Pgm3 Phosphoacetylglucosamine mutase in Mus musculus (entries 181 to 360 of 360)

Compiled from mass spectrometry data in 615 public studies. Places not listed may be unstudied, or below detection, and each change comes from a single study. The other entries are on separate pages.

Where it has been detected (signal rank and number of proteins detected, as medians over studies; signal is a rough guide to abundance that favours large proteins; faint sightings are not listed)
muscle satellite cells: rank 1700 of 2700 (1 study)
aortic root: rank 1600 of 2400 (1 study)
C2C12 myotubes: rank 1900 of 3700 (2 studies, 1800 to 2100)
muscle-tendon junction: rank 1900 of 3400 (1 study)
skin: rank 2400 of 5500 (2 studies, 1800 to 3000)
blood plasma: rank 1600 of 2400 (1 study)
ventral tegmental area: rank 1800 of 3200 (1 study)
LLC cells: rank 2400 of 5500 (1 study)
gastric epithelial cells: rank 2100 of 4400 (1 study)
3T3-L1 adipocytes: rank 1800 of 3000 (1 study)
dorsal root ganglion: rank 2900 of 7900 (3 studies, 2200 to 3100)
cortical cultures: rank 2100 of 4200 (1 study)
lymph node T cells: rank 2800 of 7000 (1 study)
frontal cortex: rank 2400 of 5400 (2 studies, 2100 to 2800)
T-cell blasts: rank 2100 of 4100 (1 study)
RAW264.7 cells: rank 2400 of 5300 (3 studies, 2200 to 3300)
splenic red pulp macrophages: rank 2700 of 6400 (1 study)
cortical cultures (Mus musculus with Human alphaherpesvirus 1): rank 2100 of 4100 (1 study)
NIH-3T3 cells: rank 2300 of 4900 (5 studies, 1800 to 4300)
CD4+ T cells: rank 2800 of 7100 (7 studies, 1900 to 3400)
epididymal white adipose tissue: rank 2500 of 5500 (4 studies, 890 to 2900)
GT1-7 cells: rank 2100 of 3700 (1 study)
liver sinusoidal endothelial cells: rank 2800 of 6500 (1 study)
pancreatic cancer organoids: rank 2500 of 5100 (1 study)
colon (Mus musculus with Citrobacter rodentium): rank 2400 of 4700 (1 study)
quadriceps muscle: rank 2300 of 4200 (2 studies, 2000 to 2600)
cardiac outflow tract: rank 2800 of 6200 (1 study)
bone marrow-derived dendritic cells: rank 2000 of 3200 (1 study)
Ba/F3 cells: rank 2600 of 5300 (2 studies, 2600 to 2700)
immortalized bone marrow-derived macrophages: rank 2600 of 5100 (3 studies, 2100 to 3400)
blood myeloid cells: rank 2800 of 6000 (1 study)
hippocampal neurons: rank 3100 of 7300 (2 studies, 2100 to 4100)
activated splenocytes: rank 2600 of 5000 (1 study)
MII oocytes: rank 2600 of 5200 (2 studies, 2300 to 3000)
LM3 cells: rank 2800 of 5800 (1 study)
late 2-cell embryo: rank 2600 of 5200 (2 studies, 1800 to 3500)
circle of Willis: rank 2300 of 4000 (1 study)
small intestine epithelium: rank 2400 of 4200 (2 studies, 1800 to 3000)
heart: rank 2600 of 4700 (16 studies, middle half 1900 to 2700)
C2C12 cells: rank 2900 of 6100 (2 studies, 2800 to 3100)
B16 cells: rank 2800 of 5600 (1 study)
natural killer cells: rank 2600 of 4600 (1 study)
preMegE bone marrow progenitors: rank 2500 of 4200 (1 study)
skeletal muscle: rank 2400 of 3800 (8 studies, middle half 2000 to 2800)
preCFU-E bone marrow progenitors: rank 2600 of 4400 (1 study)
Th17 cells: rank 2600 of 4600 (2 studies, 1800 to 3500)
brown adipose tissue: rank 2900 of 5300 (6 studies, 2300 to 3500)
kidney tubules: rank 3100 of 6100 (2 studies)
leukemia stem cells: rank 3100 of 6100 (2 studies, 2000 to 4100)
dentate gyrus granule cell layer: rank 2500 of 3700 (1 study)
immortalized macrophages: rank 2800 of 4900 (1 study)
cardiomyocytes: rank 3100 of 5800 (2 studies, 2500 to 3700)
liver endothelial cells: rank 2600 of 4100 (1 study)
gonadal white adipocytes: rank 3600 of 7600 (1 study)
bone marrow pro/pre-B cells: rank 2700 of 4200 (1 study)
late 1-cell embryo: rank 3000 of 5200 (2 studies, 2400 to 3600)
cancer-associated fibroblasts: rank 3100 of 5500 (1 study)
Hoxb8-derived macrophages: rank 2700 of 4300 (1 study)
BMA3.1A7 cells: rank 3200 of 5500 (1 study)
MEF cells: rank 3000 of 5100 (1 study)
mIMCD-3 cells: rank 3100 of 5100 (2 studies, 2900 to 3300)
dentate gyrus: rank 3000 of 4700 (1 study)
full-grown oocytes: rank 2800 of 4200 (1 study)
femur: rank 3600 of 6200 (1 study)
kidney glomerulus: rank 4300 of 8800 (1 study)
J774A.1 cells: rank 3500 of 5900 (1 study)
E0771 cells: rank 3600 of 6000 (1 study)
MutuDC cells: rank 3900 of 6400 (1 study)
bEnd.3 cells: rank 3700 of 5600 (1 study)
hematopoietic progenitor cells: rank 4100 of 6600 (1 study)
ML-1 cells: rank 4400 of 7000 (1 study)
mammary xenograft tumor (Homo sapiens with Mus musculus): rank 4800 of 8100 (1 study)
pancreatic cancer cells: rank 4500 of 7100 (1 study)

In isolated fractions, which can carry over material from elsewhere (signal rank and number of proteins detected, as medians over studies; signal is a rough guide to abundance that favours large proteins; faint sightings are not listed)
embryonic fibroblasts, cytoplasm: rank 360 of 2000 (1 study)
primary myoblasts, cytoplasm: rank 750 of 3800 (1 study)
bone marrow, cytoplasm: rank 1200 of 7300 (1 study)
mesothelial cells, cytosol: rank 940 of 4200 (1 study)
liver, post-nuclear supernatant: rank 920 of 3800 (1 study)
lung, nuclear extract: rank 1400 of 7400 (1 study)
astrocytes, culture medium: rank 970 of 3400 (1 study)
liver, membranes: rank 1000 of 3500 (1 study)
kidney, nuclear extract: rank 1500 of 7200 (1 study)
hippocampus, cytosol: rank 1700 of 7800 (1 study)
cerebral cortex, cytosol: rank 1700 of 8200 (1 study)
cerebral cortex, synaptoneurosomes: rank 2000 of 8600 (1 study)
brain microvessels, microvascular fragments: rank 2200 of 9100 (1 study)
gonadal white adipocytes, culture medium: rank 2000 of 6900 (1 study)

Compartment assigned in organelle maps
cytosol: kidney, liver, E14TG2a cells

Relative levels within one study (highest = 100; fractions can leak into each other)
right atrium 100, left atrium 87, right ventricle 44, left ventricle 37
podocytes 100, mesangial cells 24, glomerular endothelial cells 18
thymus 100, spleen 100, kidney 68, lung 38
morula 100, 8-cell embryo 78, 4-cell embryo 73, blastocyst 71, down to late 1-cell embryo 31
kidney 100, large intestine 94, small intestine 94, liver 70, down to heart 37
sciatic nerve 100, dorsal spinal cord 76, paw skin 50, dorsal root ganglion 34
fractions of neural stem cells: cytosol 100, whole 53, nucleus 20
cerebellum 100, septum 74, striatum 72, olfactory bulb 68, down to frontal cortex 36
fractions of 4T1 cells: large extracellular vesicles 100, 2800 g pellet 74, blebbisomes 54, small extracellular vesicles 42, down to motile vesicles 21

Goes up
trametinib plus nintedanib (3 days) vs untreated — secreted proteins in concentrated culture supernatant of mouse 9091 pancreatic cancer cells — 2.1-fold (n=3)
trametinib plus nintedanib (7 days) vs untreated — secreted proteins in concentrated culture supernatant of mouse 9091 pancreatic cancer cells — 1.8-fold (n=3)
blastocyst vs full-grown oocyte — blastocysts from C57BL/6J female x PWK/PhJ male mice, cultured in vitro from 8-cell embryos vs full-grown oocytes of C57BL/6J female mice — quantified only in Blastocyst (n=2)
high-fat diet vs normal chow diet — interscapular brown adipose tissue of mice — 1.5-fold (n=4)
24 h starvation vs untreated — cultured Kras-driven mouse cancer cells (PMXS vector control line) — 1.3-fold (n=3)
Tmed10 knockout vs non-targeting control sgRNA — anti-CD3-activated CD8 T cells from spleens of OT-I/Cas9 mice, expanded in culture — 1.6-fold (n=6)
ZNG1 mutant vs wild type, both with Beng50 — cultured mouse cells with mutant ZNG1 vs cultured mouse cells with wild-type ZNG1 — 1.5-fold (n=4)
day 3 vs day 0 of reprogramming, CYLD-deficient — mouse embryonic fibroblasts and early iPSC colonies during reprogramming with Yamanaka factors — 1.8-fold (n=3)
Bud23 knockout (Mck-Cre) vs Cre-negative littermate control — hearts of 26-day-old Bud23 fl/fl mice — quantified only in Bud23 knockout (n=3)
differentiated enterocyte-like state (Wnt inhibition with IWP-2) vs crypt-like state (Wnt stimulation with CHIR99021) — mini-gut organoids grown from mouse Lgr5+ intestinal stem cells in Matrigel — 1.5-fold (n=3)
differentiated (Wnt inhibition, IWP-2) vs crypt-like (Wnt stimulation, CHIR99021) — mini-gut organoids grown in Matrigel from mouse Lgr5+ intestinal stem cells — 1.5-fold (n=3)
DEN-induced tumor vs saline-treated liver — mitochondria isolated from liver of adult C3H/HeJ mice — 2.7-fold (n=8)
CDAHFD vs regular chow — liver of mice — 1.9-fold (n=6)
HPRT1 DsiRNA lipid nanoparticles vs no lipid nanoparticles, wild type — liver of mice — 1.7-fold (n=3)
high-fat diet vs chow diet, both vehicle-treated — liver tissue of adult male C57BL/6N mice on a high-fat diet vs liver tissue of adult male C57BL/6N mice on a chow diet — 1.7-fold (n=3)
high-fat diet vs normal chow diet — liver of adult male C57BL/6J mice — 1.5-fold (n=2)
hepatocyte Tsc1 knockout vs wild type — livers of adult female mice after 24 h fasting — 1.5-fold (n=4)
hepatocyte Tsc1 knockout with RagA GTP vs wild type — livers of adult female mice after 24 h fasting — 1.6-fold (n=4)
advanced NASH (fibrotic) vs normal — liver of mice — 1.6-fold (n=8)
high-fat diet vs regular chow diet, 6 months — liver of Ldlr-deficient mice — 1.7-fold (n=6)
hepatocyte-specific Atg7 knockout vs control — cytoplasmic fraction of livers from 3-month-old C57BL/6 mice — 2.4-fold
hepatocyte Atg7 knockout with p62 S351A vs control — cytoplasmic fraction of livers from 3-month-old C57BL/6 mice — 3-fold
hepatocyte Atg7 knockout with p62 T352A vs control — cytoplasmic fraction of livers from 3-month-old C57BL/6 mice — 2-fold
high-fat diet vs chow diet, vehicle-treated — liver of mice — 1.9-fold (n=4)
high-fat diet vs normal chow diet — liver of mice — 1.9-fold (n=8)
Ndufs4 knockout vs non-targeting control — allograft tumors of mouse melanoma cells grown in C57BL/6 mice — 1.5-fold (n=4)
obese-mouse adipocyte EVs (ultracentrifugation) vs vehicle — SILAC heavy-labelled mouse MIN6 insulinoma cells — 1.7-fold (n=4)
4F mini-oocytes (day 21) vs in vivo fully grown oocytes — oocyte-like cells (mini-oocytes) induced in culture from mouse embryonic stem cells vs fully grown oocytes collected from ovaries of mice — 4.1-fold (n=3)
8F mini-oocytes (day 21) vs in vivo fully grown oocytes — oocyte-like cells (mini-oocytes) induced in culture from mouse embryonic stem cells vs fully grown oocytes collected from ovaries of mice — 3.4-fold (n=3)
valinomycin vs vehicle — mouse NIH-3T3 fibroblasts — 3.6-fold (n=3)
24 h 2D culture of primary hepatocytes vs whole liver — primary hepatocytes isolated from liver of adult male C57BL/6NTac mice and 2D-cultured vs liver of adult male C57BL/6NTac mice — 4.9-fold (n=8)

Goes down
activated vs naive — primary B cells from mouse lymph nodes — 1.8-fold (n=3)
LPS and IL-4 (24 h) vs naive — CD19+ B cells sorted from lymph nodes of adult C57BL/6 mice — 1.5-fold (n=3)
anti-CD40 + IL-4 (40 h) vs naive — B cells purified from lymph nodes of adult C57BL/6 mice — 1.8-fold (n=3)
anti-IgM + anti-CD40 + IL-4 (40 h) vs naive — B cells purified from lymph nodes of adult C57BL/6 mice — 1.5-fold (n=3)
anti-IgM + IL-4 (40 h) vs naive — B cells purified from lymph nodes of adult C57BL/6 mice — 1.6-fold (n=3)
wild-type C. rodentium-attached cells (6 dpi) vs uninfected — EpCAM+ colonic epithelial cells sorted from distal colon of C57BL/6 mice — 2.8-fold (n=3)
CRM12 C. rodentium-attached cells (6 dpi) vs uninfected — EpCAM+ colonic epithelial cells sorted from distal colon of C57BL/6 mice — 2.3-fold (n=3)
CYLD-deficient vs wild-type, day 3 of reprogramming — mouse embryonic fibroblasts and early iPSC colonies during reprogramming with Yamanaka factors — 2.5-fold (n=3)
CYLD-deficient vs wild-type, day 4 of reprogramming — mouse embryonic fibroblasts and early iPSC colonies during reprogramming with Yamanaka factors — 3.1-fold (n=3)
Lonp1 siRNA knockdown (48 h) vs non-targeting siRNA — immortalized mouse embryonic fibroblasts — 1.6-fold (n=3)
Dmxl1 and Dmxl2 double knockout vs control sgRNA — conditioned Opti-MEM medium (secretome) of doxycycline-induced Cas9 mouse embryonic fibroblasts — 2-fold (n=5)
48 h of epiblast-like cell induction vs untreated — mouse embryonic stem cells (E14TG2a) differentiated towards epiblast-like cells — 1.6-fold (n=4)
72 h of epiblast-like cell induction vs untreated — mouse embryonic stem cells (E14TG2a) differentiated towards epiblast-like cells — 1.5-fold (n=4)
LPS (6 h) vs untreated, in MARCKS knockout cells — immortalized mouse macrophages with CRISPR MARCKS knockout — 2-fold (n=3)
wild-type Citrobacter rodentium infection vs uninfected — intestinal epithelial cells isolated from the colon of mice — 1.4-fold (n=2)
unilateral ureteral obstruction vs sham operation — kidney of adult mice — 3.4-fold (n=5)
4 weeks vs 1 week of age — liver of C57BL/6J mice — 2.6-fold (n=10)
postnatal day 5 vs day 2 — oocytes isolated from mouse ovaries — 1.6-fold (n=6)
postnatal day 15 vs day 10 — oocytes isolated from mouse ovaries — 1.8-fold (n=6)
overfeeding-induced obesity vs ad libitum obesity — conditioned medium from ex vivo cultured perigonadal adipose tissue of adult male C57BL/6J mice — 1.8-fold (n=5)
high-fat diet vs control diet — subcutaneous white adipose tissue of adult male C57BL/6 mice — 1.6-fold (n=6)
cold (5 °C) vs thermoneutral (30 °C), 3 weeks — subcutaneous white adipose tissue of male C57BL/6J mice — 1.6-fold (n=5)

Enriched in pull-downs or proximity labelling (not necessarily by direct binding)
CLOCK pull-down vs IgG control, ZT7 — chromatin immunoprecipitates from formaldehyde-crosslinked liver of C57BL/6N mice — quantified only in CLOCK ZT7 (n=4)

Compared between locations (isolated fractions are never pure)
MoVes vs large EVs — extracellular vesicles from mouse 4T1 breast cancer cells — 5.2-fold lower (n=3)
isolated brain endothelial cells vs full brain tissue — Mus musculus — 1.8-fold lower (n=4)
cerebellum vs frontal cortex — Mus musculus — 2.2-fold higher (n=8)
dorsal spinal cord vs dorsal root ganglia — Mus musculus — 2.2-fold higher (n=6)
RFP-positive vs reporter-negative cells — FACS-sorted cells from mouse embryonic stem cell-derived gastruloids — 1.5-fold higher (n=3)
kidney vs brain — Mus musculus — 1.5-fold higher (n=2)
kidney vs brain — Mus musculus — 1.7-fold higher (n=2)
kidney vs liver, ZT4 — Mus musculus nuclear extract — 3.1-fold higher (n=3)
kidney vs liver, ZT7 — Mus musculus nuclear extract — 2.6-fold higher (n=3)
kidney vs liver, ZT10 — Mus musculus nuclear extract — 3.2-fold higher (n=3)
left atrium vs left ventricle — heart tissue of mice — 2.3-fold higher (n=3)
liver vs brain — Mus musculus — 1.5-fold higher (n=2)
liver vs brain — Mus musculus — 1.4-fold higher (n=2)
lung vs kidney — Mus musculus — 2.1-fold lower (n=3)
lung vs liver, ZT7 — Mus musculus nuclear extract — 2.7-fold higher (n=3)
nucleus vs whole cell input — mouse neural stem cells — 2.5-fold lower (n=4)
nucleus vs cytosol — mouse neural stem cells — 4.7-fold lower (n=4)
pDC vs cDC1 — Mus musculus — 2.1-fold higher (n=4)
pDC vs cDC2 — Mus musculus — 1.7-fold higher (n=4)
podocytes vs endothelial cells — Mus musculus — 5.4-fold higher (n=5)
right atrium vs right ventricle — heart tissue of mice — 2.3-fold higher (n=3)
epithelial cell-enriched fraction vs whole jejunum tissue — Mus musculus — 1.7-fold lower (n=9)
TIS vs parental cell lysate — Mus musculus T-cell blasts — 26-fold lower (n=3)

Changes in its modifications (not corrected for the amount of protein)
S64 phosphorylation (Q9CYR6): insulin stimulation vs no insulin, both untreated — 3T3-L1 adipocytes differentiated in culture from fibroblasts — 2.1-fold lower (n=4)
S64 phosphorylation (Q9CYR6): EPO vs untreated, wild-type JAK2 — mouse Ba/F3 pro-B cells expressing JAK2 — 2.9-fold lower (n=4)
S64 phosphorylation (Q9CYR6): ruxolitinib and EPO vs EPO alone, wild-type JAK2 — mouse Ba/F3 pro-B cells expressing JAK2 — 6.1-fold higher (n=4)
S64 phosphorylation (Q9CYR6): Ybx1 shRNA knockdown vs non-targeting shRNA — mouse Ba/F3 pro-B cells expressing JAK2 V617F — 2-fold lower (n=4)
S64 phosphorylation (Q9CYR6): 450 mOsm/l medium vs 350 mOsm/l control, both at 37 °C — quiescent primary lung fibroblasts from mice, grown to confluence in culture — 1.6-fold higher (n=2)
S64 phosphorylation (Q9CYR6): day 3 vs day 1 after plating, Erk1 R84H — mouse NIH3T3 cell clones stably expressing human Erk1 — 3.2-fold higher (n=3)